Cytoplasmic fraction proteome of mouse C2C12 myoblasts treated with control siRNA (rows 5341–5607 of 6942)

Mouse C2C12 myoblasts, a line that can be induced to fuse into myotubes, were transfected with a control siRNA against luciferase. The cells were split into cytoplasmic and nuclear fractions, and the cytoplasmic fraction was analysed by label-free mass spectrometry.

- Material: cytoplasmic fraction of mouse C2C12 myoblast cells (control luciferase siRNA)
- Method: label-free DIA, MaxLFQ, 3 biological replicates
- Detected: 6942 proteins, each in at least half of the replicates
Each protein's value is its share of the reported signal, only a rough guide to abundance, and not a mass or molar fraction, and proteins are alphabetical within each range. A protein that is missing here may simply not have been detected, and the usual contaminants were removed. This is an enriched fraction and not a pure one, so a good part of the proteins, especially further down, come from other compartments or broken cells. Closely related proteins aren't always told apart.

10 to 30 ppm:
- Abt1 – Activator of basal transcription 1 | usual location: nucleus and nucleolus
- Adprm – Manganese-dependent ADP-ribose/CDP-alcohol diphosphatase
- Aen – Apoptosis-enhancing nuclease | usual location: nucleus and nucleolus
- Afg2b – ATPase family gene 2 protein homolog B | usual location: cytoplasm and cytoskeleton
- Ahdc1 – Transcription factor Gibbin | usual location: nucleus and chromosome
- Aldh1a3 – Retinaldehyde dehydrogenase 3 | usual location: cytoplasm
- Aldh3b1 – Aldehyde dehydrogenase family 3 member B1 | usual location: cell membrane
- Aplf – Aprataxin and PNK-like factor | usual location: nucleus and chromosome
- Aplp2 – Amyloid beta precursor like protein 2 | usual location: cell membrane and nucleus
- Arhgap23 – Rho GTPase-activating protein 23
- Arhgap29 – Rho GTPase-activating protein 29
- Arid5b – AT-rich interactive domain-containing protein 5B | usual location: nucleus
- Arl6ip4 – ADP-ribosylation factor-like protein 6-interacting protein 4 | usual location: nucleus and nucleolus
- Atg4a – Cysteine protease ATG4A | usual location: cytoplasm
- Aurkb – Aurora kinase B | usual location: nucleus and chromosome
- Bloc1s5 – Biogenesis of lysosome-related organelles complex 1 subunit 5
- C1galt1 – Glycoprotein-N-acetylgalactosamine 3-beta-galactosyltransferase 1 | usual location: membrane
- Cars2 – Probable cysteine--tRNA ligase, mitochondrial | usual location: mitochondrion
- Cbx4 – E3 SUMO-protein ligase CBX4 | usual location: nucleus
- Ccnt1 – Cyclin-T1 | usual location: nucleus
- Ccny – Cyclin-Y | usual location: cell membrane
- Ccpg1 – Cell cycle progression protein 1 | usual location: cytoplasmic granule membrane
- Cdc42ep2 – Cdc42 effector protein 2 | usual location: endomembrane system and cytoplasm
- Cdca8 – Borealin | usual location: nucleus and nucleolus
- Cdk20 – Cyclin-dependent kinase 20 | usual location: nucleus and cytoplasm
- Cdkn1a – Cyclin-dependent kinase inhibitor 1 | usual location: cytoplasm and nucleus
- Cdr2 – Cerebellar degeneration-related protein 2
- Cep131 – Centrosomal protein of 131 kDa | usual location: cytoplasm and cytoskeleton
- Cfap410 – Cilia- and flagella-associated protein 410 | usual location: cell projection and cilium
- Chac2 – Putative glutathione-specific gamma-glutamylcyclotransferase 2 | usual location: cytoplasm and cytosol
- Chchd2 – Coiled-coil-helix-coiled-coil-helix domain-containing protein 2 | usual location: nucleus and mitochondrion
- Chmp4c – Charged multivesicular body protein 4c | usual location: cytoplasm and cytosol
- Ckap2 – Cytoskeleton-associated protein 2 | usual location: cytoplasm and cytoskeleton
- Cmc2 – COX assembly mitochondrial protein 2 homolog | usual location: mitochondrion
- Cradd – Death domain-containing protein CRADD | usual location: cytoplasm and nucleus
- Creld1 – Protein disulfide isomerase Creld1 | usual location: membrane
- Crybg3 – Beta/gamma crystallin domain-containing protein 3
- Csgalnact1 – Chondroitin sulfate N-acetylgalactosaminyltransferase 1 | usual location: Golgi
- Ctbs – Di-N-acetylchitobiase | usual location: lysosome
- Ctif – CBP80/20-dependent translation initiation factor | usual location: cytoplasm and perinuclear region
- Dapk2 – Death-associated protein kinase 2 | usual location: cytoplasm and cytoplasmic vesicle
- Dcaf10 – DDB1- and CUL4-associated factor 10
- Ddhd1 – Phospholipase DDHD1 | usual location: cytoplasm
- Ddx31 – ATP-dependent DNA helicase DDX31 | usual location: nucleus and nucleolus
- Dhx35 – RNA helicase
- Dhx37 – DEAH (Asp-Glu-Ala-His) box polypeptide 37
- Dip2c – Dip2c protein
- Dis3l – DIS3-like exonuclease 1 | usual location: cytoplasm
- Drosha – Ribonuclease 3 | usual location: nucleus and nucleolus
- Dus2 – tRNA-dihydrouridine(20) synthase [NAD(P)+]-like | usual location: cytoplasm and endoplasmic reticulum
- Dvl1 – Segment polarity protein dishevelled homolog DVL-1 | usual location: cell membrane and cytoplasm
- Dysf – Dysferlin | usual location: cell membrane and sarcolemma
- Dzip1l – Cilium assembly protein DZIP1L | usual location: cytoplasm and cytoskeleton
- Ebf1 – Transcription factor COE1 | usual location: nucleus
- Ecd – Protein ecdysoneless homolog | usual location: cytoplasm and nucleus
- Egr1 – Early growth response protein 1 | usual location: nucleus and cytoplasm
- Eif1ad – Probable RNA-binding protein EIF1AD | usual location: nucleus
- Eif2ak4 – eIF-2-alpha kinase GCN2 | usual location: cytoplasm
- Enpp5 – Ectonucleotide pyrophosphatase/phosphodiesterase family member 5 | usual location: secreted and membrane
- Ercc4 – DNA repair endonuclease XPF | usual location: nucleus and chromosome
- Espl1 – Separin | usual location: cytoplasm and nucleus
- Extl3 – Exostosin-like 3 | usual location: endoplasmic reticulum and Golgi
- Fahd1 – Oxaloacetate tautomerase FAHD1, mitochondrial | usual location: mitochondrion and cytoplasm
- Fam110a – Protein FAM110A | usual location: cytoplasm and cytoskeleton
- Fam193a – Protein FAM193A
- Fbh1 – F-box DNA helicase 1 | usual location: nucleus and chromosome
- Fbxl20 – F-box/LRR-repeat protein 20 | usual location: cytoplasm
- Fbxo2 – F-box only protein 2 | usual location: cytoplasm and microsome membrane
- Fem1c – Protein fem-1 homolog C
- Fggy – FGGY carbohydrate kinase domain-containing protein
- Fhip1b – FHF complex subunit HOOK-interacting protein 1B
- Fibp – Acidic fibroblast growth factor intracellular-binding protein | usual location: nucleus and endomembrane system
- Fmnl2 – Formin-like protein 2
- Fpgt – Fucose-1-phosphate guanylyltransferase | usual location: cytoplasm
- Ganc – Neutral alpha-glucosidase C
- Gatad2a – Transcriptional repressor p66 alpha | usual location: nucleus and chromosome
- Gli3 – Transcriptional activator GLI3 | usual location: nucleus and cytoplasm
- Glrx5 – Glutaredoxin-related protein 5, mitochondrial | usual location: mitochondrion
- Gnb1l – Guanine nucleotide-binding protein subunit beta-like protein 1 | usual location: cytoplasm and nucleus
- Gpat3 – Glycerol-3-phosphate acyltransferase 3 | usual location: endoplasmic reticulum
- Gpatch8 – G patch domain-containing protein 8
- Gtpbp8 – GTP-binding protein 8
- Hdac3 – Histone deacetylase 3 | usual location: nucleus and chromosome
- Homer1 – Homer protein homolog 1 | usual location: cytoplasm and postsynaptic density
- Ift27 – Intraflagellar transport protein 27 homolog | usual location: cell projection and cilium
- Ift52 – Intraflagellar transport protein 52 homolog | usual location: cell projection and cilium
- Ift88 – Intraflagellar transport protein 88 homolog | usual location: cytoplasm and cytoskeleton
- Inpp5f – Phosphatidylinositide phosphatase SAC2 | usual location: membrane and clathrin-coated pit
- Irak1 – Interleukin-1 receptor-associated kinase 1 | usual location: cytoplasm and nucleus
- Irak4 – Interleukin-1 receptor-associated kinase 4 | usual location: cytoplasm
- Itm2c – Integral membrane protein 2C | usual location: lysosome and cell membrane
- Katnbl1 – KATNB1-like protein 1 | usual location: nucleus and cytoplasm
- Kctd15 – BTB/POZ domain-containing protein KCTD15 | usual location: nucleus
- Kdm3a – Lysine-specific demethylase 3A | usual location: cytoplasm and nucleus
- Kdm4a – Lysine-specific demethylase 4A | usual location: nucleus
- Khnyn – Protein KHNYN
- Kiaa0319l – Dyslexia-associated protein KIAA0319-like protein | usual location: cytoplasmic granule membrane and Golgi
- Kif13a – Kinesin-like protein KIF13A | usual location: Golgi and cytoplasm
- Kif20a – Kinesin-like protein KIF20A | usual location: Golgi and cytoplasm
- Kif23 – Kinesin-like protein KIF23 | usual location: nucleus and cytoplasm
- Klhl20 – Kelch-like protein 20 | usual location: cytoplasm and perinuclear region
- Klhl42 – Kelch-like protein 42 | usual location: cytoplasm and cytoskeleton
- Lgr4 – Leucine-rich repeat-containing G-protein coupled receptor 4 | usual location: cell membrane
- Lig4 – DNA ligase 4 | usual location: nucleus
- Lin9 – Protein lin-9 homolog | usual location: nucleus and nucleoplasm
- Lrp6 – Low-density lipoprotein receptor-related protein 6 | usual location: cell membrane and endoplasmic reticulum
- LRWD1 – Leucine-rich repeat and WD repeat-containing protein 1 | usual location: nucleus and chromosome
- Lsm10 – U7 snRNA-associated Sm-like protein LSm10 | usual location: nucleus
- Lysmd2 – LysM and putative peptidoglycan-binding domain-containing protein 2
- Madd – MAP kinase-activating death domain protein | usual location: cell membrane and cytoplasm
- Malt1 – Mucosa-associated lymphoid tissue lymphoma translocation protein 1 homolog | usual location: cytoplasm and perinuclear region
- Man2a2 – Alpha-mannosidase 2x | usual location: Golgi
- Mdfic – MyoD family inhibitor domain-containing protein | usual location: cytoplasm and secreted
- Med17 – Mediator of RNA polymerase II transcription subunit 17 | usual location: nucleus
- Mettl15 – 12S rRNA N(4)-cytidine methyltransferase METTL15 | usual location: mitochondrion
- Mettl2 – tRNA N(3)-cytidine methyltransferase METTL2 | usual location: cytoplasm
- Mgrn1 – E3 ubiquitin-protein ligase MGRN1 | usual location: early endosome and cytoplasm
- Mief1 – Mitochondrial dynamics protein MID51 | usual location: mitochondrion
- Mlycd – Malonyl-CoA decarboxylase, mitochondrial | usual location: cytoplasm and mitochondrion
- Mnt – Max-binding protein MNT | usual location: nucleus
- Mrps28 – Small ribosomal subunit protein bS1m | usual location: mitochondrion
- Msln – Mesothelin | usual location: cell membrane and Golgi
- Mtcl1 – Microtubule cross-linking factor 1 | usual location: lateral cell membrane and apical cell membrane
- Mterf2 – Transcription termination factor 2, mitochondrial | usual location: mitochondrion
- Mterf3 – Transcription termination factor 3, mitochondrial | usual location: mitochondrion
- Mtif3 – Translation initiation factor IF-3, mitochondrial | usual location: mitochondrion
- Mtnd1 – NADH-ubiquinone oxidoreductase chain 1 | usual location: mitochondrion
- Mtnd4 – NADH-ubiquinone oxidoreductase chain 4 | usual location: mitochondrion
- Mtrf1l – Peptide chain release factor 1-like, mitochondrial | usual location: mitochondrion
- Mvk – Mevalonate kinase | usual location: cytoplasm and peroxisome
- Nat2 – Arylamine N-acetyltransferase 2 | usual location: cytoplasm
- Nat9 – Alpha/beta-tubulin-N-acetyltransferase 9
- Natd1 – Protein NATD1
- Nefm – Neurofilament medium polypeptide | usual location: cytoplasm and cytoskeleton
- Nek4 – Serine/threonine-protein kinase Nek4 | usual location: cytoplasm and cell projection
- Nfxl1 – Nuclear transcription factor, X-box-binding-like 1
- Nfyb – Nuclear transcription factor Y subunit beta | usual location: nucleus
- Nol12 – Nucleolar protein 12 | usual location: nucleus and nucleolus
- Nol7 – U3 small nucleolar RNA-associated protein NOL7 | usual location: nucleus and nucleolus
- Nom1 – Nucleolar MIF4G domain-containing protein 1 | usual location: nucleus and nucleolus
- Nptxr – Neuronal pentraxin receptor | usual location: membrane
- Nr2c1 – Nuclear receptor subfamily 2 group C member 1 | usual location: nucleus and pml body
- Nr2c2 – Nuclear receptor subfamily 2 group C member 2 | usual location: nucleus
- Nr2f2 – COUP transcription factor 2 | usual location: nucleus
- Nsd3 – Histone-lysine N-methyltransferase NSD3 | usual location: nucleus and chromosome
- Nsrp1 – Nuclear speckle splicing regulatory protein 1 | usual location: nucleus
- Nufip1 – FMR1-interacting protein NUFIP1 | usual location: nucleus
- Ogg1 – N-glycosylase/DNA lyase | usual location: nucleus and nucleoplasm
- Olfml2b – Olfactomedin-like protein 2B | usual location: secreted
- Pan3 – PAN2-PAN3 deadenylation complex subunit Pan3 | usual location: cytoplasm and p-body
- Pcnt – Pericentrin | usual location: cytoplasm and cytoskeleton
- Pdp2 – [Pyruvate dehydrogenase [acetyl-transferring]]-phosphatase 2, mitochondrial | usual location: mitochondrion
- Pelp1 – Proline-, glutamic acid- and leucine-rich protein 1 | usual location: nucleus and nucleolus
- Pex12 – Peroxisome assembly protein 12 | usual location: peroxisome
- Pgm2l1 – Glucose 1,6-bisphosphate synthase | usual location: cytoplasm and cytosol
- Phf3 – PHD finger protein 3
- Pigb – GPI alpha-1,2-mannosyltransferase 3 | usual location: endoplasmic reticulum
- Pja2 – E3 ubiquitin-protein ligase Praja-2 | usual location: cytoplasm and cell membrane
- Plat – Tissue-type plasminogen activator | usual location: secreted and extracellular space
- Plau – Urokinase-type plasminogen activator | usual location: secreted
- Pld1 – Phospholipase D1 | usual location: cytoplasm and perinuclear region
- Plekhm2 – Pleckstrin homology domain-containing family M member 2 | usual location: cytoplasm and lysosome
- Plgrkt – Plasminogen receptor (KT) | usual location: cell membrane
- Plxna2 – Plexin-A2 | usual location: cell membrane
- Polr3h – DNA-directed RNA polymerase III subunit RPC8 | usual location: nucleus
- Pomt2 – Protein O-mannosyl-transferase 2 | usual location: endoplasmic reticulum
- Ppp1r37 – Protein phosphatase 1 regulatory subunit 37
- Prorp – Mitochondrial ribonuclease P catalytic subunit | usual location: mitochondrion
- Ptpn3 – Tyrosine-protein phosphatase non-receptor type 3 | usual location: cell membrane and cytoplasm
- Ptpre – Receptor-type tyrosine-protein phosphatase epsilon | usual location: cell membrane and cytoplasm
- Ptprg – Receptor-type tyrosine-protein phosphatase gamma | usual location: membrane
- Ptrh1 – Probable peptidyl-tRNA hydrolase
- Pum3 – Pumilio homolog 3 | usual location: nucleus and nucleolus
- Pxdc1 – PX domain-containing protein 1
- Q8K039 – Uncharacterized protein KIAA1143 homolog
- Qser1 – Glutamine and serine-rich protein 1 | usual location: chromosome
- Rab3b – Ras-related protein Rab-3B | usual location: cell membrane and Golgi
- Rab40c – Ras-related protein Rab-40C | usual location: cell membrane and cytoplasm
- Rad54l2 – Helicase ARIP4 | usual location: nucleus
- Rb1 – Retinoblastoma-associated protein | usual location: nucleus and cytoplasm
- Rc3h2 – Roquin-2 | usual location: cytoplasm and p-body
- Rcl1 – RNA 3'-terminal phosphate cyclase-like protein | usual location: nucleus and nucleolus
- Rftn1 – Raftlin | usual location: cell membrane and cytoplasm
- Rgl2 – Ral guanine nucleotide dissociation stimulator-like 2
- Rhpn2 – Rhophilin-2 | usual location: cytoplasm and perinuclear region
- Rint1 – RAD50-interacting protein 1 | usual location: cytoplasm and endoplasmic reticulum
- Rlim – E3 ubiquitin-protein ligase RLIM | usual location: nucleus
- Rnf10 – E3 ubiquitin-protein ligase RNF10 | usual location: cytoplasm and nucleus
- Rnf135 – E3 ubiquitin-protein ligase RNF135 | usual location: cytoplasm and stress granule
- rp9 – Retinitis pigmentosa 9 protein homolog | usual location: nucleus
- Rrm2b – Ribonucleoside-diphosphate reductase subunit M2 B | usual location: cytoplasm and nucleus
- Rttn – Rotatin | usual location: cytoplasm and cytoskeleton
- Rusc1 – AP-4 complex accessory subunit RUSC1 | usual location: cytoplasm and nucleus
- Rxra – Retinoic acid receptor RXR-alpha | usual location: nucleus and cytoplasm
- Sap130 – Histone deacetylase complex subunit SAP130 | usual location: nucleus
- Sash1 – SAM and SH3 domain-containing protein 1 | usual location: cytoplasm
- Sema3a – Semaphorin-3A | usual location: secreted
- Serpine2 – Glia-derived nexin | usual location: secreted and extracellular space
- Sfswap – Splicing factor, suppressor of white-apricot homolog | usual location: nucleus
- Sh3d19 – SH3 domain-containing protein 19 | usual location: cytoplasm
- Sharpin – Sharpin | usual location: cytoplasm and cytosol
- Slc16a11 – Monocarboxylate transporter 11 | usual location: endoplasmic reticulum and cell membrane
- Slc1a5 – Neutral amino acid transporter B(0) | usual location: cell membrane and melanosome
- Slc25a51 – Mitochondrial nicotinamide adenine dinucleotide transporter SLC25A51 | usual location: mitochondrion
- Slc39a6 – Zinc transporter ZIP6 | usual location: cell membrane and cell projection
- Slc9a6 – Sodium/hydrogen exchanger 6 | usual location: endosome membrane and recycling endosome membrane
- Smn1 – Survival motor neuron protein | usual location: nucleus and gem
- Snrnp27 – U4/U6.U5 small nuclear ribonucleoprotein 27 kDa protein | usual location: nucleus
- Sp1 – Transcription factor Sp1 | usual location: nucleus and cytoplasm
- Spg11 – Spatacsin | usual location: cytoplasm and cytosol
- Spice1 – Spindle and centriole-associated protein 1 | usual location: cytoplasm and cytoskeleton
- Spryd3 – SPRY domain-containing 3
- Spsb2 – SPRY domain-containing SOCS box protein 2 | usual location: cytoplasm and cytosol
- Srfbp1 – Serum response factor-binding protein 1 | usual location: cytoplasm and perinuclear region
- St3gal2 – CMP-N-acetylneuraminate-beta-galactosamide-alpha-2,3-sialyltransferase 2 | usual location: Golgi and secreted
- Stx16 – Syntaxin-16 | usual location: Golgi
- Stx3 – Syntaxin-3 | usual location: membrane and photoreceptor inner segment
- Sumo1 – Small ubiquitin-related modifier 1 | usual location: nucleus and cytoplasm
- Syngr1 – Synaptogyrin-1 | usual location: cytoplasmic vesicle and secretory vesicle
- Szrd1 – SUZ RNA-binding domain-containing
- Tada3 – Transcriptional adapter 3 | usual location: nucleus
- Tango6 – Transport and Golgi organization protein 6 homolog | usual location: membrane
- Tarbp1 – tRNA (guanosine(18)-2'-O)-methyltransferase TARBP1
- Tatdn3 – Putative deoxyribonuclease TATDN3 | usual location: nucleus
- Tbc1d7 – TBC1 domain family member 7 | usual location: lysosome and cytoplasmic vesicle
- Tenm3 – Teneurin-3 | usual location: cell membrane and cell projection
- Tfam – Transcription factor A, mitochondrial | usual location: mitochondrion and nucleus
- Tfb2m – Dimethyladenosine transferase 2, mitochondrial | usual location: mitochondrion
- Tgfb1 – Transforming growth factor beta-1 proprotein | usual location: secreted and extracellular space
- Tgfbr1 – TGF-beta receptor type-1 | usual location: cell membrane and cell junction
- Tiam1 – Rho guanine nucleotide exchange factor TIAM1 | usual location: cell junction and cell membrane
- Tkfc – Triokinase/FMN cyclase
- Tlk1 – Serine/threonine-protein kinase tousled-like 1 | usual location: nucleus
- Tm7sf3 – Transmembrane 7 superfamily member 3 | usual location: cell membrane
- Tmem106a – Transmembrane protein 106A | usual location: cell membrane
- Tmem245 – Transmembrane protein 245 | usual location: membrane
- Tnk2 – Activated CDC42 kinase 1 | usual location: cell membrane and nucleus
- Tomm40 – Mitochondrial import receptor subunit TOM40 homolog | usual location: mitochondrion
- Trim11 – E3 ubiquitin-protein ligase TRIM11 | usual location: cytoplasm and nucleus
- Trrap – Transformation/transcription domain-associated protein | usual location: nucleus
- Tsku – Tsukushi | usual location: secreted
- Tsr3 – 18S rRNA aminocarboxypropyltransferase | usual location: cytoplasm
- Tstd2 – Thiosulfate sulfurtransferase/rhodanese-like domain-containing protein 2
- Ttc13 – Tetratricopeptide repeat domain 13
- Ttc19 – Tetratricopeptide repeat protein 19, mitochondrial | usual location: mitochondrion
- Ttn – Titin | usual location: cytoplasm and nucleus
- Tyw5 – tRNA wybutosine-synthesizing protein 5
- Ubash3b – Ubiquitin-associated and SH3 domain-containing protein B | usual location: cytoplasm and nucleus
- Ube2t – Ubiquitin-conjugating enzyme E2 T | usual location: nucleus
- Uqcc2 – Ubiquinol-cytochrome c reductase complex assembly factor 2 | usual location: mitochondrion
- Usf2 – Upstream stimulatory factor 2 | usual location: nucleus
- Utp15 – U3 small nucleolar RNA-associated protein 15 homolog | usual location: nucleus and nucleolus
- Vangl1 – Vang-like protein 1 | usual location: cell membrane
- Vps13d – Vacuolar protein sorting 13D
- Wdr74 – WD repeat-containing protein 74 | usual location: nucleus and nucleolus
- Wdr76 – WD repeat-containing protein 76
- Wdr89 – WD repeat-containing protein 89
- Wiz – Protein Wiz | usual location: nucleus
- Zcchc2 – Zinc finger CCHC domain-containing protein 2
- Zer1 – Protein zer-1 homolog
- Zfp825 – Zinc finger protein 825
- Zgpat – Zinc finger CCCH-type with G patch domain-containing protein | usual location: nucleus
- Znf131 – Zinc finger protein 131 | usual location: nucleus
- Znf654 – Zinc finger protein 654 | usual location: nucleus
- Znf830 – Zinc finger protein 830 | usual location: nucleus and chromosome
- Znhit2 – Zinc finger HIT domain-containing protein 2
- Znrd2 – Protein ZNRD2 | usual location: cytoplasm